**At1g24240 – At1g24240/F3I6_17 in Arabidopsis thaliana**

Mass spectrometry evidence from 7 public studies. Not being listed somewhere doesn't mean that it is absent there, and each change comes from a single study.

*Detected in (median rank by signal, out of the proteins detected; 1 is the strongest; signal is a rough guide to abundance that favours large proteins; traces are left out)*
  mature pollen; no. 1300 of 3700 (1 study)
  whole plant; no. 2300 of 10000 (1 study)
  root; no. 3100 of 7100 (2 studies, 3000 to 3300)
  seed; no. 5100 of 7800 (1 study)

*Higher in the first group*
  leaves of mature rosette of Arabidopsis thaliana; ciaf1-1 mutant vs wild type Col-0: 1.5× (n=2)

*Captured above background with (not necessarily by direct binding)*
  streptavidin pull-downs from 7-day-old Arabidopsis thaliana seedlings expressing TurboID-Venus-ROP6 vs streptavidin pull-downs from 7-day-old Arabidopsis thaliana seedlings expressing TurboID-YFP; TurboID-ROP6 pull-down vs TurboID-YFP alone, both IAA-treated: 5.1× (n=3)